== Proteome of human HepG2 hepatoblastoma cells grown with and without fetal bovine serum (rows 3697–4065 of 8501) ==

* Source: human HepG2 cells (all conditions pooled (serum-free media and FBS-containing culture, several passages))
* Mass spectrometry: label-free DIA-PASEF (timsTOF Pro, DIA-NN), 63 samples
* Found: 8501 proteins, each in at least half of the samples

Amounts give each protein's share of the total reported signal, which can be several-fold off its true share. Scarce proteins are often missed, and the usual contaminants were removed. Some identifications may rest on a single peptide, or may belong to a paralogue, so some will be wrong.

gene	protein_id	protein	abundance (ppm)	detected_in
DDX59	Q5T1V6	Probable ATP-dependent RNA helicase DDX59	37	63/63
INTS10	Q9NVR2	Integrator complex subunit 10	37	63/63
TOR1AIP2	Q8NFQ8	Torsin-1A-interacting protein 2	37	63/63
CHMP1B	Q7LBR1	Charged multivesicular body protein 1b	37	63/63
PPP1R2	P41236	Protein phosphatase inhibitor 2	37	63/63
C19orf25	Q9UFG5	UPF0449 protein C19orf25	37	63/63
PPM1B	O75688	Protein phosphatase 1B	37	63/63
CYTH1	Q15438	Cytohesin-1	37	63/63
TNFRSF10B	O14763	Tumor necrosis factor receptor superfamily member 10B	37	63/63
CHMP5	Q9NZZ3	Charged multivesicular body protein 5	37	63/63
ZC3HAV1L	Q96H79	Zinc finger CCCH-type antiviral protein 1-like	37	63/63
MAP2K6	P52564	Dual specificity mitogen-activated protein kinase kinase 6	37	63/63
STK4	Q13043	Serine/threonine-protein kinase 4	37	63/63
EIF4E2	O60573	Eukaryotic translation initiation factor 4E type 2	37	63/63
CUTC	Q9NTM9	Copper homeostasis protein cutC homolog	37	63/63
ERC1	Q8IUD2	ELKS/Rab6-interacting/CAST family member 1	37	63/63
VPS13C	Q709C8	Intermembrane lipid transfer protein VPS13C	37	63/63
RNF31	Q96EP0	E3 ubiquitin-protein ligase RNF31	37	63/63
ENDOG	Q14249	Endonuclease G, mitochondrial	37	63/63
TMEM181	Q9P2C4	Transmembrane protein 181	37	63/63
GGPS1	O95749	Geranylgeranyl pyrophosphate synthase	37	63/63
WDR26	Q9H7D7	WD repeat-containing protein 26	37	63/63
CRIP1	P50238	Cysteine-rich protein 1	37	63/63
GLTPD2	A6NH11	Glycolipid transfer protein domain-containing protein 2	37	63/63
RBMX2	Q9Y388	RNA-binding motif protein, X-linked 2	37	63/63
CCZ1B/CCZ1	P86790	Vacuolar fusion protein CCZ1 homolog B	37	63/63
DNAJC13	O75165	DnaJ homolog subfamily C member 13	37	63/63
LUZP1	Q86V48	Leucine zipper protein 1	37	63/63
ZGPAT	Q8N5A5	Zinc finger CCCH-type with G patch domain-containing protein	37	63/63
PDCL3	Q9H2J4	Phosducin-like protein 3	36	63/63
DNMT3A	Q9Y6K1	DNA (cytosine-5)-methyltransferase 3A	36	63/63
SURF6	O75683	Surfeit locus protein 6	36	63/63
TVP23B	Q9NYZ1	Golgi apparatus membrane protein TVP23 homolog B	36	59/63
PPM1A	P35813	Protein phosphatase 1A	36	63/63
SERPINF1	P36955	Pigment epithelium-derived factor	36	63/63
PHIP	Q8WWQ0	PH-interacting protein	36	63/63
HIRA	P54198	Protein HIRA	36	63/63
SPRYD7	Q5W111	SPRY domain-containing protein 7	36	63/63
MCM3AP	O60318	Germinal-center associated nuclear protein	36	63/63
THBS1	P07996	Thrombospondin-1	36	63/63
GNG10	P50151	Guanine nucleotide-binding protein G(I)/G(S)/G(O) subunit gamma-10	36	63/63
WDR48	Q8TAF3	WD repeat-containing protein 48	36	63/63
TARBP2	Q15633	RISC-loading complex subunit TARBP2	36	63/63
TRAPPC9	Q96Q05	Trafficking protein particle complex subunit 9	36	63/63
CDKAL1	Q5VV42	Threonylcarbamoyladenosine tRNA methylthiotransferase	36	63/63
HYCC1	Q9BYI3	Hyccin	36	63/63
KIAA0319L	Q8IZA0	Dyslexia-associated protein KIAA0319-like protein	36	63/63
RTF2	Q9BY42	Replication termination factor 2	36	63/63
TRIP13	Q15645	Pachytene checkpoint protein 2 homolog	36	63/63
BCL10	O95999	B-cell lymphoma/leukemia 10	36	63/63
LAMP2	P13473	Lysosome-associated membrane glycoprotein 2	36	63/63
TBC1D9B	Q66K14	TBC1 domain family member 9B	36	63/63
CCN2	P29279	CCN family member 2	36	63/63
USP34	Q70CQ2	Ubiquitin carboxyl-terminal hydrolase 34	36	63/63
HSD3B7	Q9H2F3	3 beta-hydroxysteroid dehydrogenase type 7	36	63/63
SLC17A5	Q9NRA2	Sialin	36	63/63
ORC2	Q13416	Origin recognition complex subunit 2	36	63/63
KIF4A	O95239	Chromosome-associated kinesin KIF4A	36	63/63
WDR89	Q96FK6	WD repeat-containing protein 89	36	63/63
SDF4	Q9BRK5	45 kDa calcium-binding protein	36	63/63
UNC119B	A6NIH7	Protein unc-119 homolog B	36	63/63
PHAX	Q9H814	Phosphorylated adapter RNA export protein	36	63/63
TRAPPC6B	Q86SZ2	Trafficking protein particle complex subunit 6B	36	63/63
ABCB7	O75027	Iron-sulfur clusters transporter ABCB7, mitochondrial	36	63/63
RBM42	Q9BTD8	RNA-binding protein 42	36	63/63
APPL1	Q9UKG1	DCC-interacting protein 13-alpha	36	63/63
ATP6V1G1	O75348	V-type proton ATPase subunit G 1	36	63/63
MPZ	P25189	Myelin protein P0	36	58/63
TRMT11	Q7Z4G4	tRNA (guanine(10)-N(2))-methyltransferase TRMT11	36	63/63
FOXK1	P85037	Forkhead box protein K1	36	63/63
LETMD1	Q6P1Q0	LETM1 domain-containing protein 1	36	63/63
CCDC86	Q9H6F5	Coiled-coil domain-containing protein 86	36	63/63
UPF2	Q9HAU5	Regulator of nonsense transcripts 2	36	63/63
IMPDH1	P20839	Inosine-5'-monophosphate dehydrogenase 1	36	63/63
INTS2	Q9H0H0	Integrator complex subunit 2	36	63/63
MYO1E	Q12965	Unconventional myosin-Ie	36	63/63
POLR3B	Q9NW08	DNA-directed RNA polymerase III subunit RPC2	36	63/63
VPS26B	Q4G0F5	Vacuolar protein sorting-associated protein 26B	36	63/63
ZNF830	Q96NB3	Zinc finger protein 830	36	63/63
ANXA3	P12429	Annexin A3	35	63/63
ASCC2	Q9H1I8	Activating signal cointegrator 1 complex subunit 2	35	63/63
SMURF1	Q9HCE7	E3 ubiquitin-protein ligase SMURF1	35	55/63
PDK1	Q15118	[Pyruvate dehydrogenase (acetyl-transferring)] kinase isozyme 1, mitochondrial	35	63/63
MPV17	P39210	Mitochondrial inner membrane protein Mpv17	35	63/63
URI1	O94763	Unconventional prefoldin RPB5 interactor 1	35	63/63
HNF1A	P20823	Hepatocyte nuclear factor 1-alpha	35	63/63
JUND	P17535	Transcription factor JunD	35	63/63
LGMN	Q99538	Legumain	35	63/63
GATB	O75879	Glutamyl-tRNA(Gln) amidotransferase subunit B, mitochondrial	35	63/63
OSGEPL1	Q9H4B0	tRNA N6-adenosine threonylcarbamoyltransferase, mitochondrial	35	63/63
ARID1B	Q8NFD5	AT-rich interactive domain-containing protein 1B	35	63/63
COG3	Q96JB2	Conserved oligomeric Golgi complex subunit 3	35	63/63
CRIPT	Q9P021	Cysteine-rich PDZ-binding protein	35	63/63
CCDC59	Q9P031	Thyroid transcription factor 1-associated protein 26	35	63/63
CNOT10	Q9H9A5	CCR4-NOT transcription complex subunit 10	35	63/63
RHOT1	Q8IXI2	Mitochondrial Rho GTPase 1	35	63/63
STX6	O43752	Syntaxin-6	35	63/63
MEPCE	Q7L2J0	7SK snRNA methylphosphate capping enzyme	35	63/63
CHCHD6	Q9BRQ6	MICOS complex subunit MIC25	35	63/63
ARMC6	Q6NXE6	Armadillo repeat-containing protein 6	35	63/63
GPR107	Q5VW38	Protein GPR107	35	63/63
STAG1	Q8WVM7	Cohesin subunit SA-1	35	63/63
AKAP8L	Q9ULX6	A-kinase anchor protein 8-like	35	63/63
AAK1	Q2M2I8	AP2-associated protein kinase 1	35	63/63
EPHA2	P29317	Ephrin type-A receptor 2	35	63/63
RP2	O75695	Protein XRP2	35	63/63
HAAO	P46952	3-hydroxyanthranilate 3,4-dioxygenase	35	63/63
TOR1A	O14656	Torsin-1A	35	63/63
VPS52	Q8N1B4	Vacuolar protein sorting-associated protein 52 homolog	35	63/63
RAB22A	Q9UL26	Ras-related protein Rab-22A	35	63/63
NUDT9	Q9BW91	ADP-ribose pyrophosphatase, mitochondrial	35	63/63
LPGAT1	Q92604	Acyl-CoA:lysophosphatidylglycerol acyltransferase 1	35	63/63
NGLY1	Q96IV0	Peptide-N(4)-(N-acetyl-beta-glucosaminyl)asparagine amidase	35	63/63
MSRB2	Q9Y3D2	Methionine-R-sulfoxide reductase B2, mitochondrial	35	63/63
ZNRD2	O60232	Protein ZNRD2	35	63/63
GCC2	Q8IWJ2	GRIP and coiled-coil domain-containing protein 2	35	63/63
GSPT2	Q8IYD1	Eukaryotic peptide chain release factor GTP-binding subunit ERF3B	35	63/63
PCF11	O94913	Pre-mRNA cleavage complex 2 protein Pcf11	35	63/63
TAF9	Q16594	Transcription initiation factor TFIID subunit 9	35	63/63
LAMTOR2	Q9Y2Q5	Ragulator complex protein LAMTOR2	35	63/63
PIN1	Q13526	Peptidyl-prolyl cis-trans isomerase NIMA-interacting 1	35	63/63
UTP3	Q9NQZ2	Something about silencing protein 10	35	63/63
FLVCR1	Q9Y5Y0	Choline/ethanolamine transporter FLVCR1	35	63/63
NFRKB	Q6P4R8	Nuclear factor related to kappa-B-binding protein	35	63/63
SCFD2	Q8WU76	Sec1 family domain-containing protein 2	35	63/63
RCE1	Q9Y256	CAAX prenyl protease 2	35	63/63
TYW5	A2RUC4	tRNA wybutosine-synthesizing protein 5	35	63/63
CDC27	P30260	Cell division cycle protein 27 homolog	35	63/63
BAIAP2	Q9UQB8	BAR/IMD domain-containing adapter protein 2	35	63/63
JAK1	P23458	Tyrosine-protein kinase JAK1	35	63/63
PEX3	P56589	Peroxisomal biogenesis factor 3	35	63/63
STRN4	Q9NRL3	Striatin-4	35	63/63
PVR	P15151	Poliovirus receptor	35	63/63
KDM3B	Q7LBC6	Lysine-specific demethylase 3B	34	63/63
ZMYM2	Q9UBW7	Zinc finger MYM-type protein 2	34	63/63
PARL	Q9H300	Presenilin-associated rhomboid-like protein, mitochondrial	34	63/63
SIDT2	Q8NBJ9	SID1 transmembrane family member 2	34	63/63
PPP1R21	Q6ZMI0	Protein phosphatase 1 regulatory subunit 21	34	63/63
EHD4	Q9H223	EH domain-containing protein 4	34	63/63
KAT5	Q92993	Histone acetyltransferase KAT5	34	61/63
GPC6	Q9Y625	Glypican-6	34	63/63
CADM4	Q8NFZ8	Cell adhesion molecule 4	34	63/63
XXYLT1	Q8NBI6	Xyloside xylosyltransferase 1	34	63/63
SAP130	Q9H0E3	Histone deacetylase complex subunit SAP130	34	63/63
ARL6IP4	Q66PJ3	ADP-ribosylation factor-like protein 6-interacting protein 4	34	63/63
ZC3H7B	Q9UGR2	Zinc finger CCCH domain-containing protein 7B	34	63/63
PARD3	Q8TEW0	Partitioning defective 3 homolog	34	63/63
CORO7	P57737	Coronin-7	34	63/63
GNPAT	O15228	Dihydroxyacetone phosphate acyltransferase	34	63/63
OSTM1	Q86WC4	Osteopetrosis-associated transmembrane protein 1	34	63/63
JADE3	Q92613	Protein Jade-3	34	63/63
FBXL6	Q8N531	F-box/LRR-repeat protein 6	34	63/63
MRPL32	Q9BYC8	Large ribosomal subunit protein bL32m	34	63/63
ATP6V1F	Q16864	V-type proton ATPase subunit F	34	63/63
STX18	Q9P2W9	Syntaxin-18	34	63/63
CLN5	O75503	Bis(monoacylglycero)phosphate synthase CLN5	34	63/63
PARP2	Q9UGN5	Poly [ADP-ribose] polymerase 2	34	63/63
AIDA	Q96BJ3	Axin interactor, dorsalization-associated protein	34	63/63
NDC1	Q9BTX1	Nucleoporin NDC1	34	63/63
MED15	Q96RN5	Mediator of RNA polymerase II transcription subunit 15	34	63/63
CRELD2	Q6UXH1	Protein disulfide isomerase CRELD2	34	63/63
MED14	O60244	Mediator of RNA polymerase II transcription subunit 14	34	63/63
PHACTR4	Q8IZ21	Phosphatase and actin regulator 4	34	63/63
PACS1	Q6VY07	Phosphofurin acidic cluster sorting protein 1	34	63/63
TRIP11	Q15643	Thyroid receptor-interacting protein 11	34	63/63
MSTO1	Q9BUK6	Protein misato homolog 1	34	63/63
CDC34	P49427	Ubiquitin-conjugating enzyme E2 R1	34	63/63
NFATC2	Q13469	Nuclear factor of activated T-cells, cytoplasmic 2	34	63/63
COMMD5	Q9GZQ3	COMM domain-containing protein 5	34	63/63
ZCCHC4	Q9H5U6	rRNA N(6)-adenosine-methyltransferase ZCCHC4	34	63/63
CGGBP1	Q9UFW8	CGG triplet repeat-binding protein 1	34	63/63
SLC26A6	Q9BXS9	Solute carrier family 26 member 6	34	63/63
BOD1L1	Q8NFC6	Biorientation of chromosomes in cell division protein 1-like 1	34	63/63
AMDHD2	Q9Y303	N-acetylglucosamine-6-phosphate deacetylase	34	63/63
GSTM2	P28161	Glutathione S-transferase Mu 2	34	63/63
PSMG3	Q9BT73	Proteasome assembly chaperone 3	34	62/63
GSDMD	P57764	Gasdermin-D	34	63/63
QRSL1	Q9H0R6	Glutamyl-tRNA(Gln) amidotransferase subunit A, mitochondrial	34	63/63
B3GLCT	Q6Y288	Beta-1,3-glucosyltransferase	34	63/63
TOM1L1	O75674	TOM1-like protein 1	34	63/63
PIP4K2B	P78356	Phosphatidylinositol 5-phosphate 4-kinase type-2 beta	34	63/63
NUDT2	P50583	Bis(5'-nucleosyl)-tetraphosphatase [asymmetrical]	34	63/63
DENND4C	Q5VZ89	DENN domain-containing protein 4C	34	63/63
ZC3H18	Q86VM9	Zinc finger CCCH domain-containing protein 18	34	63/63
HARS2	P49590	Histidine--tRNA ligase, mitochondrial	34	63/63
AP3M2	P53677	AP-3 complex subunit mu-2	34	63/63
FGD4	Q96M96	FYVE, RhoGEF and PH domain-containing protein 4	34	63/63
INTS4	Q96HW7	Integrator complex subunit 4	34	63/63
MOCS3	O95396	Adenylyltransferase and sulfurtransferase MOCS3	34	63/63
TFCP2	Q12800	Alpha-globin transcription factor CP2	34	63/63
PNPLA4	P41247	Patatin-like phospholipase domain-containing protein 4	34	63/63
CNOT6L	Q96LI5	CCR4-NOT transcription complex subunit 6-like	34	63/63
MYO5C	Q9NQX4	Unconventional myosin-Vc	33	63/63
C1GALT1	Q9NS00	Glycoprotein-N-acetylgalactosamine 3-beta-galactosyltransferase 1	33	63/63
CLCN5	P51795	H(+)/Cl(-) exchange transporter 5	33	63/63
TAOK1	Q7L7X3	Serine/threonine-protein kinase TAO1	33	63/63
SRPK2	P78362	SRSF protein kinase 2	33	63/63
CNOT3	O75175	CCR4-NOT transcription complex subunit 3	33	63/63
ERCC3	P19447	General transcription and DNA repair factor IIH helicase/translocase subunit XPB	33	63/63
PITPNA	Q00169	Phosphatidylinositol transfer protein alpha isoform	33	63/63
ZC3H4	Q9UPT8	Zinc finger CCCH domain-containing protein 4	33	63/63
NFYB	P25208	Nuclear transcription factor Y subunit beta	33	61/63
FMR1	Q06787	Fragile X messenger ribonucleoprotein 1	33	63/63
FYTTD1	Q96QD9	UAP56-interacting factor	33	63/63
RIOK1	Q9BRS2	Serine/threonine-protein kinase RIO1	33	63/63
SLC39A4	Q6P5W5	Zinc transporter ZIP4	33	63/63
TACC1	O75410	Transforming acidic coiled-coil-containing protein 1	33	63/63
NQO2	P16083	Ribosyldihydronicotinamide dehydrogenase [quinone]	33	63/63
BABAM1	Q9NWV8	BRISC and BRCA1-A complex member 1	33	63/63
RPS6KB2	Q9UBS0	Ribosomal protein S6 kinase beta-2	33	63/63
KIF1B	O60333	Kinesin-like protein KIF1B	33	63/63
UBE3A	Q05086	Ubiquitin-protein ligase E3A	33	63/63
B4GALT5	O43286	Beta-1,4-galactosyltransferase 5	33	56/63
NSMCE4A	Q9NXX6	Non-structural maintenance of chromosomes element 4 homolog A	33	63/63
GCAT	O75600	2-amino-3-ketobutyrate coenzyme A ligase, mitochondrial	33	63/63
OARD1	Q9Y530	ADP-ribose glycohydrolase OARD1	33	63/63
IRF3	Q14653	Interferon regulatory factor 3	33	63/63
INTS9	Q9NV88	Integrator complex subunit 9	33	63/63
MYO5B	Q9ULV0	Unconventional myosin-Vb	33	63/63
GNG7	O60262	Guanine nucleotide-binding protein G(I)/G(S)/G(O) subunit gamma-7	33	63/63
SPTLC3	Q9NUV7	Serine palmitoyltransferase 3	33	63/63
RIOK3	O14730	Serine/threonine-protein kinase RIO3	33	63/63
CHCHD1	Q96BP2	Small ribosomal subunit protein mS37	33	63/63
TXNDC11	Q6PKC3	Thioredoxin domain-containing protein 11	33	63/63
LRWD1	Q9UFC0	Leucine-rich repeat and WD repeat-containing protein 1	33	63/63
ABI2	Q9NYB9	Abl interactor 2	33	63/63
SPIN1	Q9Y657	Spindlin-1	33	63/63
RAB29	O14966	Ras-related protein Rab-7L1	33	63/63
ANAPC1	Q9H1A4	Anaphase-promoting complex subunit 1	33	63/63
GM2A	P17900	Ganglioside GM2 activator	33	63/63
ARRB2	P32121	Beta-arrestin-2	33	63/63
BAG1	Q99933	BAG family molecular chaperone regulator 1	33	63/63
USP28	Q96RU2	Ubiquitin carboxyl-terminal hydrolase 28	33	63/63
DAB2	P98082	Disabled homolog 2	33	63/63
REXO4	Q9GZR2	RNA exonuclease 4	33	63/63
COG6	Q9Y2V7	Conserved oligomeric Golgi complex subunit 6	33	63/63
SMPDL3A	Q92484	Cyclic GMP-AMP phosphodiesterase SMPDL3A	33	63/63
GALK2	Q01415	N-acetylgalactosamine kinase	33	63/63
ABCC1	P33527	Multidrug resistance-associated protein 1	33	63/63
RSF1	Q96T23	Remodeling and spacing factor 1	33	63/63
TATDN1	Q6P1N9	Deoxyribonuclease TATDN1	33	63/63
DERL2	Q9GZP9	Derlin-2	33	63/63
SLC7A2	P52569	Cationic amino acid transporter 2	33	63/63
URB1	O60287	Nucleolar pre-ribosomal-associated protein 1	33	63/63
ITPKA	P23677	Inositol-trisphosphate 3-kinase A	33	63/63
PPP4R3B	Q5MIZ7	Serine/threonine-protein phosphatase 4 regulatory subunit 3B	33	63/63
DNAAF5	Q86Y56	Dynein axonemal assembly factor 5	33	63/63
DHX29	Q7Z478	ATP-dependent RNA helicase DHX29	33	63/63
TRIB3	Q96RU7	Tribbles homolog 3	33	63/63
TAP2	Q03519	Antigen peptide transporter 2	33	63/63
GNB1L	Q9BYB4	Guanine nucleotide-binding protein subunit beta-like protein 1	33	63/63
CAAP1	Q9H8G2	Caspase activity and apoptosis inhibitor 1	33	63/63
TNPO2	O14787	Transportin-2	33	63/63
NADSYN1	Q6IA69	Glutamine-dependent NAD(+) synthetase	33	63/63
TIPRL	O75663	TIP41-like protein	33	63/63
GLE1	Q53GS7	mRNA export factor GLE1	33	63/63
JAG1	P78504	Protein jagged-1	33	63/63
TACC3	Q9Y6A5	Transforming acidic coiled-coil-containing protein 3	33	63/63
RABEP2	Q9H5N1	Rab GTPase-binding effector protein 2	33	63/63
CTNNBIP1	Q9NSA3	Beta-catenin-interacting protein 1	33	63/63
MCUR1	Q96AQ8	Mitochondrial calcium uniporter regulator 1	33	63/63
SMARCC2	Q8TAQ2	SWI/SNF complex subunit SMARCC2	32	63/63
STRN	O43815	Striatin	32	63/63
SETMAR	Q53H47	Histone-lysine N-methyltransferase SETMAR	32	63/63
EHMT1	Q9H9B1	Histone-lysine N-methyltransferase EHMT1	32	63/63
POLR2K	P53803	DNA-directed RNA polymerases I, II, and III subunit RPABC4	32	63/63
KDSR	Q06136	3-ketodihydrosphingosine reductase	32	63/63
RDH10	Q8IZV5	Retinol dehydrogenase 10	32	63/63
EXOG	Q9Y2C4	Nuclease EXOG, mitochondrial	32	63/63
RRM2	P31350	Ribonucleoside-diphosphate reductase subunit M2	32	63/63
NECAP2	Q9NVZ3	Adaptin ear-binding coat-associated protein 2	32	63/63
LONP2	Q86WA8	Lon protease homolog 2, peroxisomal	32	63/63
POLR2C	P19387	DNA-directed RNA polymerase II subunit RPB3	32	63/63
FHOD1	Q9Y613	FH1/FH2 domain-containing protein 1	32	63/63
AAR2	Q9Y312	Protein AAR2 homolog	32	63/63
LYRM7	Q5U5X0	Complex III assembly factor LYRM7	32	63/63
NFATC2IP	Q8NCF5	NFATC2-interacting protein	32	63/63
TEFM	Q96QE5	Transcription elongation factor, mitochondrial	32	63/63
GIPC1	O14908	PDZ domain-containing protein GIPC1	32	63/63
MGMT	P16455	Methylated-DNA--protein-cysteine methyltransferase	32	63/63
TAF5	Q15542	Transcription initiation factor TFIID subunit 5	32	63/63
RALGAPB	Q86X10	Ral GTPase-activating protein subunit beta	32	63/63
AGO1	Q9UL18	Protein argonaute-1	32	63/63
GPR89A/GPR89B	B7ZAQ6	Golgi pH regulator A	32	63/63
VPS53	Q5VIR6	Vacuolar protein sorting-associated protein 53 homolog	32	63/63
TUBGCP2	Q9BSJ2	Gamma-tubulin complex component 2	32	63/63
SFXN5	Q8TD22	Sideroflexin-5	32	63/63
ACP6	Q9NPH0	Lysophosphatidic acid phosphatase type 6	32	63/63
DOP1B	Q9Y3R5	Protein DOP1B	32	63/63
UBE4B	O95155	Ubiquitin conjugation factor E4 B	32	63/63
PTDSS2	Q9BVG9	Phosphatidylserine synthase 2	32	63/63
RTKN	Q9BST9	Rhotekin	32	63/63
TBC1D10B	Q4KMP7	TBC1 domain family member 10B	32	63/63
CCDC127	Q96BQ5	Coiled-coil domain-containing protein 127	32	63/63
DBR1	Q9UK59	Lariat debranching enzyme	32	63/63
SMG1	Q96Q15	Serine/threonine-protein kinase SMG1	32	63/63
PPP2R5C	Q13362	Serine/threonine-protein phosphatase 2A 56 kDa regulatory subunit gamma isoform	32	63/63
DCAF7	P61962	DDB1- and CUL4-associated factor 7	32	63/63
PIP5K1A	Q99755	Phosphatidylinositol 4-phosphate 5-kinase type-1 alpha	32	63/63
FGFR4	P22455	Fibroblast growth factor receptor 4	32	63/63
NUB1	Q9Y5A7	NEDD8 ultimate buster 1	32	63/63
PXMP2	Q9NR77	Peroxisomal membrane protein 2	32	63/63
TTI2	Q6NXR4	TELO2-interacting protein 2	32	63/63
ORC3	Q9UBD5	Origin recognition complex subunit 3	32	63/63
POLG	P54098	DNA polymerase subunit gamma-1	32	63/63
MORF4L1	Q9UBU8	Mortality factor 4-like protein 1	32	63/63
TMEM87A	Q8NBN3	Transmembrane protein 87A	32	63/63
BPTF	Q12830	Nucleosome-remodeling factor subunit BPTF	32	63/63
SEPTIN6	Q14141	Septin-6	32	63/63
DHRS13	Q6UX07	Dehydrogenase/reductase SDR family member 13	32	63/63
RREB1	Q92766	Ras-responsive element-binding protein 1	32	63/63
FOXP1	Q9H334	Forkhead box protein P1	32	63/63
YTHDF1	Q9BYJ9	YTH domain-containing family protein 1	32	63/63
DCTN5	Q9BTE1	Dynactin subunit 5	32	63/63
RABGGTB	P53611	Geranylgeranyl transferase type-2 subunit beta	32	63/63
ARHGAP35	Q9NRY4	Rho GTPase-activating protein 35	32	63/63
TTC17	Q96AE7	Tetratricopeptide repeat protein 17	32	63/63
SFXN4	Q6P4A7	Sideroflexin-4	32	63/63
SRCAP	Q6ZRS2	Helicase SRCAP	32	63/63
VCPIP1	Q96JH7	Deubiquitinating protein VCPIP1	32	63/63
SH3KBP1	Q96B97	SH3 domain-containing kinase-binding protein 1	32	63/63
UHRF2	Q96PU4	E3 ubiquitin-protein ligase UHRF2	32	63/63
CLDN6	P56747	Claudin-6	32	63/63
MYO6	Q9UM54	Unconventional myosin-VI	32	63/63
ZNF706	Q9Y5V0	Zinc finger protein 706	31	63/63
GPC1	P35052	Glypican-1	31	63/63
CDC123	O75794	Translation initiation factor eIF2 assembly protein	31	63/63
CDC40	O60508	Pre-mRNA-processing factor 17	31	63/63
GDAP1	Q8TB36	Ganglioside-induced differentiation-associated protein 1	31	63/63
DLGAP4	Q9Y2H0	Disks large-associated protein 4	31	63/63
RRAS2	P62070	Ras-related protein R-Ras2	31	63/63
ALG14	Q96F25	UDP-N-acetylglucosamine transferase subunit ALG14	31	63/63
ATG3	Q9NT62	Ubiquitin-like-conjugating enzyme ATG3	31	63/63
MTSS2	Q765P7	Protein MTSS 2	31	63/63
PTPN23	Q9H3S7	Tyrosine-protein phosphatase non-receptor type 23	31	63/63
BCL2L13	Q9BXK5	Bcl-2-like protein 13	31	63/63
TTC39B	Q5VTQ0	Tetratricopeptide repeat protein 39B	31	63/63
PDE7A	Q13946	High affinity 3',5'-cyclic-AMP phosphodiesterase 7A	31	57/63
DNPH1	O43598	5-hydroxymethyl-dUMP N-hydrolase	31	63/63
TMEM230	Q96A57	Transmembrane protein 230	31	63/63
PUS10	Q3MIT2	tRNA pseudouridine synthase Pus10	31	63/63
NSRP1	Q9H0G5	Nuclear speckle splicing regulatory protein 1	31	63/63
RABAC1	Q9UI14	Prenylated Rab acceptor protein 1	31	63/63
THNSL1	Q8IYQ7	Threonine synthase-like 1	31	63/63
UBIAD1	Q9Y5Z9	UbiA prenyltransferase domain-containing protein 1	31	63/63
PARS2	Q7L3T8	Probable proline--tRNA ligase, mitochondrial	31	63/63
SLC49A4	Q96SL1	Solute carrier family 49 member 4	31	63/63
INPP5D	Q92835	Phosphatidylinositol 3,4,5-trisphosphate 5-phosphatase 1	31	63/63
OVCA2	Q8WZ82	Esterase OVCA2	31	63/63
UQCC2	Q9BRT2	Ubiquinol-cytochrome c reductase complex assembly factor 2	31	63/63
LLGL1	Q15334	Lethal(2) giant larvae protein homolog 1	31	63/63
TERF2	Q15554	Telomeric repeat-binding factor 2	31	63/63
NSMCE3	Q96MG7	Non-structural maintenance of chromosomes element 3 homolog	31	63/63
ATP6V0A2	Q9Y487	V-type proton ATPase 116 kDa subunit a 2	31	63/63
TMPPE	Q6ZT21	Transmembrane protein with metallophosphoesterase domain	31	63/63
RMC1	Q96DM3	Regulator of MON1-CCZ1 complex	31	63/63
HSPG2	P98160	Basement membrane-specific heparan sulfate proteoglycan core protein	31	63/63
SIGMAR1	Q99720	Sigma non-opioid intracellular receptor 1	31	63/63
RSPRY1	Q96DX4	RING finger and SPRY domain-containing protein 1	31	63/63
GEMIN2	O14893	Gem-associated protein 2	31	63/63
POLR1B	Q9H9Y6	DNA-directed RNA polymerase I subunit RPA2	31	63/63
ITPR3	Q14573	Inositol 1,4,5-trisphosphate-gated calcium channel ITPR3	31	63/63
SLC35D1	Q9NTN3	Nucleotide sugar transporter SLC35D1	31	63/63
TRAF2	Q12933	TNF receptor-associated factor 2	31	63/63
GTF2A1	P52655	Transcription initiation factor IIA subunit 1	31	63/63
SLC23A2	Q9UGH3	Solute carrier family 23 member 2	31	63/63
SIRPA	P78324	Tyrosine-protein phosphatase non-receptor type substrate 1	31	63/63
SH3PXD2A	Q5TCZ1	SH3 and PX domain-containing protein 2A	31	63/63
C4BPA	P04003	C4b-binding protein alpha chain	31	63/63